# TGFBI (Transforming growth factor-beta-induced protein ig-h3), Macaca mulatta

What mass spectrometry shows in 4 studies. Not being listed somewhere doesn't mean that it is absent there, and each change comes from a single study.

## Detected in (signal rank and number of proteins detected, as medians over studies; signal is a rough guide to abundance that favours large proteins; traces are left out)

• uterus	no. 69 of 4800 (1 study)
• femoral artery	no. 110 of 3500 (1 study)
• cecum	no. 150 of 6500 (1 study)
• ileocecum	no. 150 of 5300 (1 study)
• femoral vein	no. 120 of 3300 (1 study)
• skin of back	no. 150 of 5300 (1 study)
• stomach	no. 230 of 6600 (1 study)
• spleen	no. 280 of 6400 (1 study)
• carotid artery	no. 250 of 4500 (1 study)
• fallopian tube	no. 310 of 6400 (1 study)
• lung	no. 310 of 6200 (1 study)
• facial skin	no. 230 of 3400 (1 study)
• cerebrospinal fluid	no. 110 of 750 (1 study)
• duodenum	no. 320 of 5900 (1 study)
• ovary	no. 280 of 4400 (1 study)
• liver	no. 340 of 4900 (1 study)
• aortic arch	no. 380 of 4800 (1 study)
• thyroid gland	no. 400 of 5000 (1 study)
• adrenal gland	no. 500 of 7100 (1 study)
• aqueous humor	no. 79 of 170 (1 study)
• thymus	no. 530 of 6800 (1 study)
• kidney	no. 950 of 5900 (1 study)
• heart	no. 760 of 3300 (1 study)
• skeletal muscle	no. 910 of 2000 (1 study)
• pancreas	no. 1600 of 5300 (1 study)
• pituitary gland	no. 2400 of 7200 (1 study)
• frontal pole	no. 3600 of 6000 (1 study)

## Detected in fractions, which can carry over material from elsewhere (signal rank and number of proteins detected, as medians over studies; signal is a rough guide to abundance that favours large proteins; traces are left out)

• amniotic fluid, depleted of abundant proteins	no. 68 of 1300 (1 study)

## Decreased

• albumin-depleted amniotic fluid from pregnant rhesus macaques; gestation day 110 vs day 85: 1.9-fold (n=7)
• albumin-depleted amniotic fluid from pregnant rhesus macaques; gestation day 135 vs day 85: 2.4-fold (n=7)
• albumin-depleted amniotic fluid from pregnant rhesus macaques; gestation day 135 vs day 110: 1.3-fold (n=7)
• aqueous humor of rhesus macaques with porcine corneal xenografts; graft rejection vs surviving non-rejected graft: 4-fold (n=5)